RHTO_07729, Ribonucloprotein, Rhodotorula toruloides [M7XG83]

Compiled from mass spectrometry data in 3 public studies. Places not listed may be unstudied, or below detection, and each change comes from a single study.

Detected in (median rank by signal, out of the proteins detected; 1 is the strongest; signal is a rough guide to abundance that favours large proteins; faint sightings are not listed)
- cultured cells; no. 770 of 2800 (3 studies, 740 to 910)

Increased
- 120 h stationary phase vs 48 h exponential phase, in Rhodotorula toruloides cells grown on xylose in batch bioreactors: 1.7-fold (n=3)
- 168 h late stationary phase vs 48 h exponential phase, in Rhodotorula toruloides cells grown on xylose in batch bioreactors: 1.9-fold (n=3)